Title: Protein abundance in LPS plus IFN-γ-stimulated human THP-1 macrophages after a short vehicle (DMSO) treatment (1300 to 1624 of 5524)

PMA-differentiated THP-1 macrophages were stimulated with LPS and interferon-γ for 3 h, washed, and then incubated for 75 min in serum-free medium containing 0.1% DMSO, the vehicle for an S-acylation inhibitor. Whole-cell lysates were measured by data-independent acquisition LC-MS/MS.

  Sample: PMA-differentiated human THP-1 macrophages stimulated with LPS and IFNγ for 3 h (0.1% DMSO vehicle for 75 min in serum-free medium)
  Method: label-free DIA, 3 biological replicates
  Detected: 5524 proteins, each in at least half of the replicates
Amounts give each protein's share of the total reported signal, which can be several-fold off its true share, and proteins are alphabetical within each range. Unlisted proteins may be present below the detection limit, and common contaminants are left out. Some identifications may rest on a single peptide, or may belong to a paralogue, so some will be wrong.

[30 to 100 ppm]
Gene	Description
AAMDC	Mth938 domain-containing protein
AAMP	Angio-associated migratory cell protein
AARS2	Alanine--tRNA ligase, mitochondrial
ABCD3	ATP-binding cassette sub-family D member 3
ABHD10	Palmitoyl-protein thioesterase ABHD10, mitochondrial
ABHD16A	Phosphatidylserine lipase ABHD16A
ACAA1	3-ketoacyl-CoA thiolase, peroxisomal
ACIN1	Apoptotic chromatin condensation inducer in the nucleus
ADRM1	Proteasomal ubiquitin receptor ADRM1
AHCYL1	S-adenosylhomocysteine hydrolase-like protein 1
AK4	Adenylate kinase 4, mitochondrial
ALG5	Dolichyl-phosphate beta-glucosyltransferase
ANXA7	Annexin A7
AP1S2	AP-1 complex subunit sigma-2
AP3S1	AP-3 complex subunit sigma-1
APPL1	DCC-interacting protein 13-alpha
ARF6	ADP-ribosylation factor 6
ARHGAP17	Rho GTPase-activating protein 17
ARHGAP45	Rho GTPase-activating protein 45
ARL1	ADP-ribosylation factor-like protein 1
ARL6IP1	ADP-ribosylation factor-like protein 6-interacting protein 1
ARL6IP5	PRA1 family protein 3
ARPC1A	Actin-related protein 2/3 complex subunit 1A
ASL	Argininosuccinate lyase
ATG7	Ubiquitin-like modifier-activating enzyme ATG7
ATP13A1	Endoplasmic reticulum transmembrane helix translocase
ATP6AP2	Renin receptor
BCAT1	Branched-chain-amino-acid aminotransferase, cytosolic
BPNT2	Golgi-resident adenosine 3',5'-bisphosphate 3'-phosphatase
BRI3BP	BRI3-binding protein
C3	Complement C3
CAD	Multifunctional protein CAD
CARS1	Cysteine--tRNA ligase, cytoplasmic
CARS2	Probable cysteine--tRNA ligase, mitochondrial
CCAR1	Cell division cycle and apoptosis regulator protein 1
CD59	CD59 glycoprotein
CD74	HLA class II histocompatibility antigen gamma chain
CDK5	Cyclin-dependent kinase 5
CDK5RAP3	CDK5 regulatory subunit-associated protein 3
CEP170	Centrosomal protein of 170 kDa
CHD4	Chromodomain-helicase-DNA-binding protein 4
CHMP6	Charged multivesicular body protein 6
CHP1	Calcineurin B homologous protein 1
CKAP5	Cytoskeleton-associated protein 5
CLNS1A	Methylosome subunit pICln
CLPP	ATP-dependent Clp protease proteolytic subunit, mitochondrial
CLPTM1L	Lipid scramblase CLPTM1L
CNOT1	CCR4-NOT transcription complex subunit 1
COA6	Cytochrome c oxidase assembly factor 6 homolog
COASY	Bifunctional coenzyme A synthase
COG6	Conserved oligomeric Golgi complex subunit 6
COPS2	COP9 signalosome complex subunit 2
COPS5	COP9 signalosome complex subunit 5
CPT1A	Carnitine O-palmitoyltransferase 1, liver isoform
CRAT	Carnitine O-acetyltransferase
CREB1	Cyclic AMP-responsive element-binding protein 1
CRTAP	Cartilage-associated protein
CSNK2A1	Casein kinase II subunit alpha
CSNK2A2	Casein kinase II subunit alpha'
CSTF2	Cleavage stimulation factor subunit 2
CSTF3	Cleavage stimulation factor subunit 3
CTSA	Lysosomal protective protein
CTSL	Procathepsin L
CUL4A	Cullin-4A
CXCL9	C-X-C motif chemokine 9
CZIB	CXXC motif containing zinc binding protein
DAP3	Small ribosomal subunit protein mS29
DCTN2	Dynactin subunit 2
DCXR	L-xylulose reductase
DDX39A	ATP-dependent RNA helicase DDX39A
DDX42	ATP-dependent RNA helicase DDX42
DEGS1	Sphingolipid delta(4)-desaturase DES1
DHRS4	Dehydrogenase/reductase SDR family member 4
DIDO1	Death-inducer obliterator 1
DNAJA3	DnaJ homolog subfamily A member 3, mitochondrial
DNAJC13	DnaJ homolog subfamily C member 13
DNASE2	Deoxyribonuclease-2-alpha
DR1	Protein Dr1
EBP	3-beta-hydroxysteroid-Delta(8),Delta(7)-isomerase
ENG	Endoglin
ERLIN1	Erlin-1
FAM120A	Constitutive coactivator of PPAR-gamma-like protein 1
FAM3C	Protein FAM3C
FAM98B	Protein FAM98B
FCGR1A	High affinity immunoglobulin gamma Fc receptor I
FCGR2A	Low affinity immunoglobulin gamma Fc region receptor II-a
FERMT2	Fermitin family homolog 2
FILIP1L	Filamin A-interacting protein 1-like
FN3KRP	Ketosamine-3-kinase
FNTA	Protein farnesyltransferase/geranylgeranyltransferase type-1 subunit alpha
FUNDC2	FUN14 domain-containing protein 2
GABARAP/GABARAPL1	Gamma-aminobutyric acid receptor-associated protein
GABARAPL2	Gamma-aminobutyric acid receptor-associated protein-like 2
GADD45GIP1	Large ribosomal subunit protein mL64
GALK1	Galactokinase
GALNT12	Polypeptide N-acetylgalactosaminyltransferase 12
GALNT2	Polypeptide N-acetylgalactosaminyltransferase 2
GAPVD1	GTPase-activating protein and VPS9 domain-containing protein 1
GATM	Glycine amidinotransferase, mitochondrial
GIT2	ARF GTPase-activating protein GIT2
GLA	Alpha-galactosidase A
GLIPR2	Golgi-associated plant pathogenesis-related protein 1
GNAI3	Guanine nucleotide-binding protein G(i) subunit alpha-3
GNAQ	Guanine nucleotide-binding protein G(q) subunit alpha
GNL3	Guanine nucleotide-binding protein-like 3
GOLGA2	Golgin subfamily A member 2
GOLGA3	Golgin subfamily A member 3
GOSR1	Golgi SNAP receptor complex member 1
GPAA1	GPI-anchor transamidase component GPAA1
GRN	Progranulin
GTF2F2	General transcription factor IIF subunit 2
GUK1	Guanylate kinase
H2BK1	Histone H2B type 2-K1
HDGFL2	Hepatoma-derived growth factor-related protein 2
HDHD2	Haloacid dehalogenase-like hydrolase domain-containing protein 2
HDHD5	Haloacid dehalogenase-like hydrolase domain-containing 5
HEXA	Beta-hexosaminidase subunit alpha
HINT2	Adenosine 5'-monophosphoramidase HINT2
HMBS	Porphobilinogen deaminase
HMGCS1	Hydroxymethylglutaryl-CoA synthase, cytoplasmic
HMOX1	Heme oxygenase 1
HMOX2	Heme oxygenase 2
HNMT	Histamine N-methyltransferase
HTATSF1	17S U2 SnRNP complex component HTATSF1
IDH3G	Isocitrate dehydrogenase [NAD] subunit gamma, mitochondrial
IFI35	Interferon-induced 35 kDa protein
IFIT2	Interferon-induced protein with tetratricopeptide repeats 2
IKBKB	Inhibitor of nuclear factor kappa-B kinase subunit beta
ILKAP	Integrin-linked kinase-associated serine/threonine phosphatase 2C
ILVBL	2-hydroxyacyl-CoA lyase 2
INTS9	Integrator complex subunit 9
IPO9	Importin-9
ITGB7	Integrin beta-7
KYAT3	Kynurenine--oxoglutarate transaminase 3
LAMP2	Lysosome-associated membrane glycoprotein 2
LEMD2	LEM domain-containing protein 2
LIMS1	LIM and senescent cell antigen-like-containing domain protein 1
LLPH	Protein LLP homolog
LNPK	Endoplasmic reticulum junction formation protein lunapark
LPCAT2	Lysophosphatidylcholine acyltransferase 2
LRRC47	Leucine-rich repeat-containing protein 47
LRWD1	Leucine-rich repeat and WD repeat-containing protein 1
LSM1	U6 snRNA-associated Sm-like protein LSm1
LSM5	U6 snRNA-associated Sm-like protein LSm5
LSM8	U6 snRNA-associated Sm-like protein LSm8
LYPLA2	Acyl-protein thioesterase 2
MAPK14	Mitogen-activated protein kinase 14
MARS1	Methionine--tRNA ligase, cytoplasmic
MCCC2	Methylcrotonoyl-CoA carboxylase beta chain, mitochondrial
MCTS1	Malignant T-cell-amplified sequence 1
MICOS10	MICOS complex subunit MIC10
MOGS	Mannosyl-oligosaccharide glucosidase
MORC2	ATPase MORC2
MPP1	55 kDa erythrocyte membrane protein
MRPL1	Large ribosomal subunit protein uL1m
MRPS10	Small ribosomal subunit protein uS10m
MTA2	Metastasis-associated protein MTA2
MX2	Interferon-induced GTP-binding protein Mx2
MYO18A	Unconventional myosin-XVIIIa
MYO1E	Unconventional myosin-Ie
MYO5A	Unconventional myosin-Va
NAT10	RNA cytidine acetyltransferase
NCBP1	Nuclear cap-binding protein subunit 1
NCEH1	Neutral cholesterol ester hydrolase 1
NCKAP1L	Nck-associated protein 1-like
NDOR1	NADPH-dependent diflavin oxidoreductase 1
NDUFA4	Cytochrome c oxidase subunit NDUFA4
NDUFA6	NADH dehydrogenase [ubiquinone] 1 alpha subcomplex subunit 6
NDUFB6	NADH dehydrogenase [ubiquinone] 1 beta subcomplex subunit 6
NDUFS2	NADH dehydrogenase [ubiquinone] iron-sulfur protein 2, mitochondrial
NDUFS3	NADH dehydrogenase [ubiquinone] iron-sulfur protein 3, mitochondrial
NECAP2	Adaptin ear-binding coat-associated protein 2
NIBAN1	Protein Niban 1
NIPSNAP3A	Protein NipSnap homolog 3A
NIT1	Deaminated glutathione amidase
NIT2	Omega-amidase NIT2
NME3	Nucleoside diphosphate kinase 3
NOLC1	Nucleolar and coiled-body phosphoprotein 1
NOP16	Nucleolar protein 16
NRDC	Nardilysin
NSDHL	Sterol-4-alpha-carboxylate 3-dehydrogenase, decarboxylating
NUDT19	Acyl-coenzyme A diphosphatase NUDT19
NUP153	Nuclear pore complex protein Nup153
NUP50	Nuclear pore complex protein Nup50
NUP93	Nuclear pore complex protein Nup93
NXF1	Nuclear RNA export factor 1
OAS3	2'-5'-oligoadenylate synthase 3
OASL	2'-5'-oligoadenylate synthase-like protein
OXCT1	Succinyl-CoA:3-ketoacid coenzyme A transferase 1, mitochondrial
OXSR1	Serine/threonine-protein kinase OSR1
PAFAH1B1	Platelet-activating factor acetylhydrolase IB subunit beta
PAFAH1B2	Platelet-activating factor acetylhydrolase IB subunit alpha2
PAPSS1	Bifunctional 3'-phosphoadenosine 5'-phosphosulfate synthase 1
PCK2	Phosphoenolpyruvate carboxykinase [GTP], mitochondrial
PCM1	Pericentriolar material 1 protein
PCYOX1	Prenylcysteine oxidase 1
PCYT1A	Choline-phosphate cytidylyltransferase A
PDHX	Pyruvate dehydrogenase protein X component, mitochondrial
PDS5A	Sister chromatid cohesion protein PDS5 homolog A
PDSS2	All trans-polyprenyl-diphosphate synthase PDSS2
PGP	Glycerol-3-phosphate phosphatase
PLCB3	1-phosphatidylinositol 4,5-bisphosphate phosphodiesterase beta-3
PLXNB2	Plexin-B2
PML	Protein PML
PMVK	Phosphomevalonate kinase
PNPT1	Polyribonucleotide nucleotidyltransferase 1, mitochondrial
POFUT1	GDP-fucose protein O-fucosyltransferase 1
POLDIP3	Polymerase delta-interacting protein 3
POLR2C	DNA-directed RNA polymerase II subunit RPB3
POLR2E	DNA-directed RNA polymerases I, II, and III subunit RPABC1
POLR2H	DNA-directed RNA polymerases I, II, and III subunit RPABC3
POP1	Ribonucleases P/MRP protein subunit POP1
PPP5C	Serine/threonine-protein phosphatase 5
PPP6R1	Serine/threonine-protein phosphatase 6 regulatory subunit 1
PPWD1	Peptidylprolyl isomerase domain and WD repeat-containing protein 1
PQBP1	Polyglutamine-binding protein 1
PRAM1	PML-RARA-regulated adapter molecule 1
PRKCA	Protein kinase C alpha type
PRMT5	Protein arginine N-methyltransferase 5
PRPF31	U4/U6 small nuclear ribonucleoprotein Prp31
PRRC2C	Protein PRRC2C
PSAP	Prosaposin
PTK2B	Protein-tyrosine kinase 2-beta
PTPRJ	Receptor-type tyrosine-protein phosphatase eta
PYM1	Partner of Y14 and mago
RAB3D	Ras-related protein Rab-3D
RAB5A	Ras-related protein Rab-5A
RAB5B	Ras-related protein Rab-5B
RAB9A	Ras-related protein Rab-9A
RABL6	Rab-like protein 6
RAF1	RAF proto-oncogene serine/threonine-protein kinase
RANBP3	Ran-binding protein 3
RAP2B	Ras-related protein Rap-2b
RASSF2	Ras association domain-containing protein 2
RBM25	RNA-binding protein 25
RBM4	RNA-binding protein 4
RELA	Transcription factor p65
RFT1	Man(5)GlcNAc(2)-PP-dolichol translocation protein RFT1
RHEB	GTP-binding protein Rheb
RIC1	Guanine nucleotide exchange factor subunit RIC1
RMDN3	Regulator of microtubule dynamics protein 3
RNASET2	Ribonuclease T2
RPA3	Replication protein A 14 kDa subunit
RPL7L1	Ribosomal protein uL30-like
RRP1	Ribosomal RNA processing protein 1 homolog A
RUFY1	RUN and FYVE domain-containing protein 1
SCAMP1	Secretory carrier-associated membrane protein 1
SCO1	Protein SCO1 homolog, mitochondrial
SDSL	Serine dehydratase-like
SEC13	Protein SEC13 homolog
SEL1L	Protein sel-1 homolog 1
SELENOF	Selenoprotein F
SGTB	Small glutamine-rich tetratricopeptide repeat-containing protein beta
SH3GL1	Endophilin-A2
SLC37A2	Glucose-6-phosphate exchanger SLC37A2
SLC39A7	Zinc transporter SLC39A7
SLC7A5	Large neutral amino acids transporter small subunit 1
SLC8A1	Sodium/calcium exchanger 1
SLTM	SAFB-like transcription modulator
SMAP	Small acidic protein
SMARCA2	SWI/SNF-related matrix-associated actin-dependent regulator of chromatin subfamily A member 2
SMARCC2	SWI/SNF complex subunit SMARCC2
SNRPE	Small nuclear ribonucleoprotein E
SNX1	Sorting nexin-1
SNX9	Sorting nexin-9
SRGAP2	SLIT-ROBO Rho GTPase-activating protein 2
SRI	Sorcin
SRP54	Signal recognition particle subunit SRP54
SRRM1	Serine/arginine repetitive matrix protein 1
SRSF11	Serine/arginine-rich splicing factor 11
STIM1	Stromal interaction molecule 1
STX7	Syntaxin-7
SULT1A1	Sulfotransferase 1A1
SUMF2	Inactive C-alpha-formylglycine-generating enzyme 2
SUMO1	Small ubiquitin-related modifier 1
SUPT5H	Transcription elongation factor SPT5
TAF12	Transcription initiation factor TFIID subunit 12
TARS2	Threonine--tRNA ligase, mitochondrial
TBC1D5	TBC1 domain family member 5
TBL1XR1	F-box-like/WD repeat-containing protein TBL1XR1
TBL2	Transducin beta-like protein 2
TBXAS1	Thromboxane-A synthase
TCEA1	Transcription elongation factor A protein 1
TCOF1	Treacle protein
TEX264	Testis-expressed protein 264
TGFB1	Transforming growth factor beta-1 proprotein
TGM2	Protein-glutamine gamma-glutamyltransferase 2
TGOLN2	Trans-Golgi network integral membrane protein 2
THUMPD1	THUMP domain-containing protein 1
TIAL1	Nucleolysin TIAR
TIMM50	Mitochondrial import inner membrane translocase subunit TIM50
TM9SF2	Transmembrane 9 superfamily member 2
TM9SF4	Transmembrane 9 superfamily member 4
TNFAIP2	Tumor necrosis factor alpha-induced protein 2
TNPO2	Transportin-2
TNS3	Tensin-3
TOR1AIP2	Torsin-1A-interacting protein 2
TRAPPC3	Trafficking protein particle complex subunit 3
TRAPPC5	Trafficking protein particle complex subunit 5
TRIM21	E3 ubiquitin-protein ligase TRIM21
TSFM	Elongation factor Ts, mitochondrial
TST	Thiosulfate sulfurtransferase
TTLL12	Tubulin--tyrosine ligase-like protein 12
TUBG1	Tubulin gamma-1 chain
UBL5	Ubiquitin-like protein 5
UBQLN2	Ubiquilin-2
UGDH	UDP-glucose 6-dehydrogenase
UQCRQ	Cytochrome b-c1 complex subunit 8
UROD	Uroporphyrinogen decarboxylase
USP10	Ubiquitin carboxyl-terminal hydrolase 10
USP39	Ubiquitin carboxyl-terminal hydrolase 39
USP5	Ubiquitin carboxyl-terminal hydrolase 5
WAS	Actin nucleation-promoting factor WAS
WDFY1	WD repeat and FYVE domain-containing protein 1
WDR12	Ribosome biogenesis protein WDR12
WDR5	WD repeat-containing protein 5
WIPF1	WAS/WASL-interacting protein family member 1
XPNPEP1	Xaa-Pro aminopeptidase 1
YKT6	Synaptobrevin homolog YKT6
YTHDF3	YTH domain-containing family protein 3
ZC3H14	Zinc finger CCCH domain-containing protein 14
ZC3H15	Zinc finger CCCH domain-containing protein 15
ZCCHC17	Zinc finger CCHC domain-containing protein 17
ZFR	Zinc finger RNA-binding protein
ZRANB2	Zinc finger Ran-binding domain-containing protein 2